# Trypanosoma cruzi Uncharacterized protein (Tc00.1047053506289.40) [Q4DVZ8]

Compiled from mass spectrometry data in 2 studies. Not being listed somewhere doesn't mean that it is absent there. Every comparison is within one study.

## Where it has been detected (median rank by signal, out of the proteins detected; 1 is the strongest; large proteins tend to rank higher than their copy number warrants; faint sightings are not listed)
* epimastigotes; no. 510 of 7500 (1 study)
* trypomastigotes; no. 730 of 3400 (1 study)
* amastigotes; no. 1400 of 4700 (1 study)
* cultured cells; no. 1700 of 3200 (1 study)

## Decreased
* Trypanosoma cruzi CL Brener parasites; amastigote vs epimastigote stage: 3.5-fold (n=8)
* Trypanosoma cruzi Sylvio X10 amastigotes purified from infected H9-C2 cardiomyocyte cultures vs Trypanosoma cruzi Sylvio X10 epimastigotes from axenic culture; amastigotes vs epimastigotes: 1.9-fold (n=4)